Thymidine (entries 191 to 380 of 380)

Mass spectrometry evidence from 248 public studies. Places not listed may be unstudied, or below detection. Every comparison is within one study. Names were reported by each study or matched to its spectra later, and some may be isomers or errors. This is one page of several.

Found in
* red blood cells (Mus musculus) — 1 study
* duodenum (Mus musculus) — 1 study
* skeletal muscle (tibialis anterior) (Mus musculus) — 1 study
* skeletal muscle (upper arm) (Mus musculus) — 1 study
* cecum (Mus musculus with Escherichia coli) — 1 study
* hematopoietic stem and progenitor cells (Mus musculus) — 1 study
* cecum (Mus musculus with microbial community) — 1 study
* spleen B cells (Mus musculus) — 1 study
* tumor-associated myeloid cells (Mus musculus) — 1 study
* blood CD8+ T cells (Mus musculus) — 1 study
* cecal contents (Mus musculus with Eggerthella lenta) — 1 study
* large intestine contents (Mus musculus) — 1 study
* large intestine contents (Mus musculus with Eggerthella lenta) — 1 study
* small intestine contents (Mus musculus with Eggerthella lenta) — 1 study
* spleen macrophages (Mus musculus) — 1 study
* liver macrophages (Mus musculus) — 1 study
* cultured kidney cells (Mus musculus) — 1 study
* HY19636 cells (Mus musculus) — 1 study
* small intestine (Mus musculus) — 1 study
* colon mucosa (Mus musculus) — 1 study
* extraocular muscle (Mus musculus) — 1 study
* microglia (Mus musculus) — 1 study
* proximal small intestine contents (Mus musculus) — 1 study
* mid small intestine contents (Mus musculus) — 1 study
* distal small intestine contents (Mus musculus) — 1 study
* white adipose tissue (Mus musculus) — 1 study
* bronchoalveolar lavage fluid (Mus musculus) — 1 study
* bone marrow-derived macrophages (Mus musculus with Escherichia coli) — 1 study
* extensor digitorum longus muscle (Mus musculus) — 1 study
* soleus muscle (Mus musculus) — 1 study
* 3T3-L1 cells (Mus musculus) — 1 study
* astrocytes (Mus musculus) — 1 study
* CD8+ T cells (Mus musculus) — 1 study
* colon (Mus musculus) — 1 study
* rumen fluid (Ovis aries) — 1 study
* cultured cells (Porphyromonas gingivalis) — 1 study
* cultured cells (Prochlorococcus marinus with Prochlorococcus phage P-SSP7) — 1 study
* feces (Rattus norvegicus) — 1 study
* amniotic fluid (Rattus norvegicus) — 1 study
* heart (Rattus norvegicus) — 1 study
* liver (Rattus norvegicus) — 1 study
* blood serum (Rattus norvegicus) — 1 study
* hippocampus (Rattus norvegicus) — 1 study
* esophageal epithelium (Rattus norvegicus) — 1 study
* skeletal muscle (vastus lateralis) (Rattus norvegicus) — 1 study
* spleen (Rattus norvegicus) — 1 study
* cerebrospinal fluid (Rattus norvegicus) — 1 study
* cerebral cortex (Rattus norvegicus) — 1 study
* cultured cells (Salmonella enterica) — 1 study
* cultured cells (Streptococcus gordonii) — 1 study
* cultured cells (Streptococcus mutans) — 1 study
* cultured cells (Streptococcus oralis) — 1 study
* feces (Sus scrofa) — 1 study
* feces (Sus scrofa with Escherichia coli) — 1 study
* blood plasma (Tamiasciurus hudsonicus) — 1 study
* several tissues (Triticum aestivum) — 1 study
* tadpole (Xenopus tropicalis) — 1 study
* whole tadpole (Xenopus tropicalis) — 1 study
* leaf (Zea mays) — 1 study
* gut (microbial community with Mus musculus) — 1 study
* small intestine contents (microbial community with Mus musculus) — 1 study
* cecal contents (microbial community with Mus musculus) — 1 study
* open ocean surface seawater (microbial community) — 1 study
* feces (microbial community with Canis lupus familiaris) — 1 study
* cultured cells (microbial community) — 1 study
* lake water column (microbial community) — 1 study
* oceanic water column (microbial community) — 1 study

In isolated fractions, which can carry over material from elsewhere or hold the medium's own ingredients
* cultured cells, culture medium (Acinetobacter johnsonii) — 1 study
* cultured cells, culture medium (Acinetobacter radioresistens) — 1 study
* cultured cells, culture medium (Acutalibacter muris) — 1 study
* egg, polar extract (Apis mellifera) — 1 study
* root exudate (Avena barbata) — 1 study
* cultured cells, culture medium (Bacteroides caecimuris) — 1 study
* cultured cells, culture medium (Bifidobacterium animalis) — 1 study
* cultured cells, culture medium (Blautia coccoides) — 1 study
* cultured cells, culture medium (Eggerthella lenta) — 1 study
* cultured cells, culture medium (Escherichia coli) — 1 study
* BeWo cells, culture medium (Homo sapiens) — 1 study
* BT-474 cells, culture medium (Homo sapiens) — 1 study
* culture medium (Homo sapiens) — 1 study
* CAR-T cells, culture medium (Homo sapiens) — 1 study
* erythrocyte culture medium, culture medium (Homo sapiens with Babesia divergens) — 1 study
* cultured cells, culture medium (Muribaculum intestinale) — 1 study
* brain, tissue homogenate supernatant (Mus musculus with Staphylococcus aureus) — 1 study
* galea, tissue homogenate supernatant (Mus musculus with Staphylococcus aureus) — 1 study
* periprosthetic tissue, tissue homogenate supernatant (Mus musculus with Staphylococcus aureus) — 1 study
* cultured cells, culture medium (Turicimonas muris) — 1 study
* cultured cells, culture medium (Veillonella parvula) — 1 study

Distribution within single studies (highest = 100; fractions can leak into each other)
* Canis lupus familiaris: duodenum 100, ileum 46, colon 17, rectum 7

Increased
* plasma of female NZO/HILtJ mice; Plasmodium chabaudi infection vs uninfected: 1.6× (n=10)
* serum of 15-month-old male mice; 16 h fast vs fed, wild type: 1.9× (n=6)
* serum of adult male mice; CSF1-Fc vs saline, both fasted 24 h: 2.9× (n=4)
* serum of adult mice; TgLC vs TgL mice after tamoxifen, both fasted: 1.7× (n=4)
* serum of adult mice; fasted vs fed in TgL mice after tamoxifen: 1.5× (n=4)
* serum of 14-week-old male mice; sulfur amino acid restricted diet vs control diet, in wild type mice: 1.5× (n=6)
* serum of adult male CD2F1 mice bearing C26 colon carcinoma tumors; cachectic vs non-cachectic C26 tumor, both on isocaloric feeding: 1.6× (n=10)
* bone marrow-derived macrophages from mice; heat-killed vs live E. coli (MOI 25, 18 h): 2.6× (n=3)
* bronchoalveolar lavage fluid of adult male C57BL/6 mice; bleomycin (1 week) vs saline: 2.5× (n=6)
* bronchoalveolar lavage fluid of adult male C57BL/6 mice; bleomycin (2 weeks) vs saline: 2.1× (n=6)
* human BT-474 breast cancer cells (intracellular metabolites); 1 uM Fasnall vs untreated: 2.2× (n=3)
* human BT-474 breast cancer cells (intracellular metabolites); 5 uM Fasnall vs untreated: 1.6× (n=3)
* activated CD8+ T cells from mouse spleen and lymph nodes, cultured in vitro; GOT1 knockout vs wild type, in serine-replete medium: 1.8× (n=3)
* cecal contents of 129S1/SvImJ mice; vancomycin vs placebo, both on high-fat diet: 2.2× (n=4)
* cecal contents of C57BL/6J mice; vancomycin vs placebo, both on high-fat diet: 5.6× (n=4)
* cecal contents of germ-free BALB/c mice; fiber-rich vs fiber-free diet, both germ-free: 1.8× (n=4)
* cecal contents of BALB/c mice colonized with a 14-member synthetic human gut microbiota; fiber-rich vs fiber-free diet, both colonized with 14SM: 3.1× (n=4)
* cerebral cortex of 6-9 week old mice; 24 h fasting vs fed, in neuron-specific Depdc5 knockout mice: 2× (n=10)
* cerebrospinal fluid of adult NOD-SCID mice; CNS leukemia vs healthy control: 5.5× (n=4)
* culture supernatant of Bacteroides caecimuris grown anaerobically in modified BHI broth vs uninoculated modified BHI broth processed like culture supernatants; Bacteroides caecimuris culture vs uninoculated medium: 16× (n=4)
* culture supernatant of Acutalibacter muris grown anaerobically in modified BHI broth vs uninoculated modified BHI broth processed like culture supernatants; Acutalibacter muris culture vs uninoculated medium: 1.7× (n=4)
* culture supernatant of Bifidobacterium animalis grown anaerobically in modified BHI broth vs uninoculated modified BHI broth processed like culture supernatants; Bifidobacterium animalis culture vs uninoculated medium: 2.6× (n=4)
* culture supernatant of Muribaculum intestinale grown anaerobically in modified BHI broth vs uninoculated modified BHI broth processed like culture supernatants; Muribaculum intestinale culture vs uninoculated medium: 5.9× (n=4)
* culture supernatant of Eggerthella lenta in defined EDM1 medium; DSM 2243 culture vs uninoculated medium, both with 1 mM acetate at 50 h: 10× (n=3)
* culture supernatant of Eggerthella lenta in defined EDM1 medium; AB8n2 culture vs uninoculated medium, both with 1 mM acetate at 50 h: 25× (n=3)
* culture supernatant of Eggerthella lenta in defined EDM1 medium; Valencia culture vs uninoculated medium, both with 1 mM acetate at 50 h: 11× (n=3)
* culture supernatant of Eggerthella lenta in defined EDM1 medium; DSM 2243 culture vs uninoculated medium, both with 10 mM acetate at 50 h: 11× (n=3); this study has 5 more such comparisons
* whole zebrafish embryos at 48 h post-fertilization; 5 nM rotenone vs vehicle (DMSO): 4.7× (n=3)
* culture supernatant of human A+ erythrocyte cultures; Babesia divergens infection vs uninfected: quantified only in Infected medium (n=5)
* stool of mice; 8 Gy irradiation vs not irradiated, both after iron dextran infusion: 2.7× (n=5)
* stool of mice; 10 Gy irradiation vs not irradiated, both after iron dextran infusion: 2.8× (n=5)
* stool of people with primary Clostridioides difficile infection; week 2 vs week 1 after diagnosis: 2× (n=46)
* stool of people with primary Clostridioides difficile infection; week 4 vs week 1 after diagnosis: 2.7× (n=36)
* feces of infants and young children; age 2 months vs birth: 3× (n=40)
* feces of infants and young children; age 6 months vs birth: 2.1× (n=40)
* feces of infants and young children; age 24 months vs birth: 2.8× (n=40)
* gastrocnemius muscle of 4-month-old male C57BL/6J mice; Lewis lung carcinoma tumor-bearing vs control: 2× (n=4)
* trophozoite-stage Plasmodium falciparum-infected human red blood cells; atovaquone (10x IC50, 2.5 h) vs untreated, drug-sensitive D6 strain: 2.9× (n=3)
* whole 5 dpf zebrafish larvae (pools of 10); CID661578 (10 µM, 24 h) vs DMSO: 5.4× (n=6)
* human A+ erythrocyte cultures (pellets); Babesia divergens infection vs uninfected: quantified only in Infected RBC (n=3)
* retinas of postnatal day 10 C57BL/6J mice; streptozotocin-induced hyperglycemia vs vehicle control: 2× (n=6)
* right ventricular free wall of adult male rats; monocrotaline with vehicle vs control: 1.7× (n=10)
* spleen of 12-week-old mice; SPF microbiota colonization vs germ-free: 1.7× (n=7)
* spleen of aged C57BL/6 mice; Berkeley sickle cell disease model vs wild type: 2.4× (n=8)
* spleen of aged C57BL/6 mice; HbbTh3/+ beta-thalassemia model vs wild type: 2.2× (n=9)

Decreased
* mouse 3T3-L1 cells; MDI differentiation day 4 vs undifferentiated: 2.8× (n=3)
* mouse 3T3-L1 cells; MDI differentiation day 8 vs undifferentiated: 5.2× (n=3)
* mouse 3T3-L1 cells; day 7 of differentiation vs day 0, control siRNA: 2.1× (n=3)
* serum of C57BL/6J mice bearing orthotopic PDAC tumors; metronidazole vs untreated: 1.8× (n=5)
* bone marrow-derived macrophages from C57BL/6J mice; IL-4 (20 ng/ml, 16 h) vs untreated, in wild-type: 3.5× (n=4)
* activated CD8+ T cells from mouse spleen and lymph nodes, cultured in vitro; serine-free vs serine-replete medium, in GOT1 knockout cells: 5.1× (n=3)
* activated CD8+ T cells from mouse spleen and lymph nodes, cultured in vitro; GOT1 knockout vs wild type, in serine-free medium: 1.8× (n=3)
* activated splenic naive CD8+ T cells from male C57BL/6J mice, cultured with anti-CD3, anti-CD28 and IL-2 for 24 h; G6pd knockout vs G6pd control: 5.1× (n=3)
* cecal contents of 129S1/SvImJ mice; high-fat diet (placebo water) vs chow diet: 2.5× (n=4)
* cecal contents of C57BL/6J mice; high-fat diet (placebo water) vs chow diet: 3.8× (n=3)
* cecal contents of 129S1/SvImJ mice; metronidazole vs placebo, both on high-fat diet: quantified only in 129J HFD placebo (n=4)
* cecal contents of C57BL/6J mice; metronidazole vs placebo, both on high-fat diet: quantified only in B6 HFD placebo (n=4)
* cecal contents of C57BL/6 mice; DSS colitis (1.5% DSS for 5 days) vs control: 2.2× (n=5)
* cecal contents of adult male Swiss Webster mice; Bacteroides thetaiotaomicron mono-colonization vs germ-free: 1.8× (n=4)
* cecal contents of adult male Swiss Webster mice; Clostridium sporogenes mono-colonization vs germ-free: 5× (n=4)
* cecum content of 12-week-old mice; simplified microbiota colonization vs germ-free: 2.2× (n=8)
* cecal contents of BALB/c mice colonized with a 14-member synthetic human gut microbiota vs cecal contents of germ-free BALB/c mice; 14SM colonization vs germ-free, both on fiber-free diet: 1.6× (n=4)
* fresh cerebrospinal fluid of CD-1 mice vs fresh cerebrospinal fluid of adult CD-1 mice; embryonic (E14.5) CSF vs adult female CSF, both fresh: 2.5× (n=4)
* frozen cerebrospinal fluid of CD-1 mice vs frozen cerebrospinal fluid of adult CD-1 mice; embryonic (E14.5) CSF vs adult female CSF, both frozen: 2.2× (n=4)
* culture supernatant of Clostridium innocuum grown anaerobically in modified BHI broth vs uninoculated modified BHI broth processed like culture supernatants; Clostridium innocuum culture vs uninoculated medium: 23× (n=4)
* culture supernatant of Lactobacillus reuteri grown anaerobically in modified BHI broth vs uninoculated modified BHI broth processed like culture supernatants; Limosilactobacillus reuteri culture vs uninoculated medium: 48× (n=4)
* culture supernatant of Enterococcus faecalis grown anaerobically in modified BHI broth vs uninoculated modified BHI broth processed like culture supernatants; Enterococcus faecalis culture vs uninoculated medium: 22× (n=4)
* culture supernatant of Flavonifractor plautii grown anaerobically in modified BHI broth vs uninoculated modified BHI broth processed like culture supernatants; Flavonifractor plautii culture vs uninoculated medium: 51× (n=4)
* culture supernatant of Enterocloster clostridioformis grown anaerobically in modified BHI broth vs uninoculated modified BHI broth processed like culture supernatants; Enterocloster clostridioformis culture vs uninoculated medium: 46× (n=4)
* SAM1 SAM2 double-knockout Saccharomyces cerevisiae cells (CEN.PK); 6 h after SAM withdrawal vs 0 h: 3.2× (n=3)
* SAM1 SAM2 double-knockout Saccharomyces cerevisiae cells (CEN.PK); 15 h after SAM withdrawal vs 0 h: 4.3× (n=3)
* co-culture of Lentilactobacillus kefiri and Lactobacillus kefiranofaciens cells grown in MRS medium; 37 °C vs 30 °C growth temperature: 1.8× (n=10)
* Porphyromonas gingivalis ATCC 33277 cells grown in TSB; curcumin vs untreated, 24 h anaerobic growth in TSB: 3.8× (n=3)
* luminal contents of the distal small intestine of C57BL/6 mice; amoxicillin vs vehicle: 3.8× (n=6)
* feces of germ-free C57BL/6 mice; Bacteroides acidifaciens colonization vs germ-free: 1.6× (n=4)
* feces of germ-free C57BL/6 mice; Clostridia consortium colonization vs germ-free: 1.7× (n=4)
* feces of germ-free C57BL/6 mice; Escherichia coli colonization vs germ-free: 2.1× (n=3)
* feces of healthy adult domestic shorthair cats; clindamycin with placebo (days 26-28) vs baseline: 3.3× (n=8)
* feces of healthy adult domestic shorthair research cats; clindamycin with placebo (end of 21-day treatment) vs baseline: 9.8× (n=4)
* stool of healthy adult volunteers; exclusive enteral nutrition diet vs omnivore diet: 2.2× (n=10)
* feces of adult male Swiss Webster mice; Bacteroides thetaiotaomicron mono-colonization vs germ-free: 3.5× (n=4)
* feces of adult male Swiss Webster mice; Clostridium sporogenes mono-colonization vs germ-free: 12× (n=4)
* feces of adult male Swiss Webster mice; Anaerostipes sp. mono-colonization vs germ-free: 1.6× (n=8)
* feces of adult male Swiss Webster mice; Citrobacter portucalensis mono-colonization vs germ-free: 6.9× (n=8)
* feces of female C57BL/6J mice bearing subcutaneous tumors; high-cellulose purified diet vs low-fiber purified diet, both with anti-PD-1: 4.2× (n=6)
* feces of female C57BL/6J mice bearing subcutaneous tumors; high-cellulose purified diet with 1.9% inulin vs low-fiber purified diet, both with anti-PD-1: 1.8× (n=6)
* feces of female C57BL/6J mice bearing subcutaneous tumors; high-cellulose purified diet with 8% inulin vs low-fiber purified diet, both with anti-PD-1: 1.5× (n=6)
* heart tissue of mice; CHCHD10 S55L mutant vs wild type at 225 days: 1.7× (n=5)
* Plasmodium falciparum 3D7-infected human red blood cells in culture; atovaquone (10 nM, 2.5 h) vs untreated: 1.9× (n=11)
* human JHOC5 ovarian cancer cells with doxycycline-inducible FDX2 knockout; FDX2 loss (doxycycline withdrawal for 5 days) vs FDX2 expressed (with doxycycline): 1.6× (n=4)
* liver of adult mice; intermittent fasting vs ad libitum feeding, in Tbx3 knockout mice: 3× (n=3)
* mother bulbs of field-grown Corydalis yanhusuo; maturity period vs expansion period: 1.9× (n=3)
* son bulbs of field-grown Corydalis yanhusuo; maturity period vs expansion period: 1.5× (n=3)
* spleen of mice; 7 Gy irradiation vs not irradiated, both saline-infused: 4.7× (n=4)
* spleen of mice; 8 Gy irradiation vs not irradiated, both saline-infused: 4.6× (n=4)
* spleen of mice; 9 Gy irradiation vs not irradiated, both saline-infused: 3.3× (n=4)
* spleen of mice; 10 Gy irradiation vs not irradiated, both saline-infused: 3.7× (n=4); this study has 6 more such comparisons
* splenic B cells isolated from mice; SCAP knockout vs wild type, anti-CD40 24 h: 1.6× (n=4)

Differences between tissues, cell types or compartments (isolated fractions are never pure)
* Mus musculus; kidney vs liver: 8.3× higher (n=3)
* Mus musculus; liver vs kidney: 14× lower (n=3)
* Mus musculus; tumor interstitial fluid vs plasma: 3.5× lower (n=14)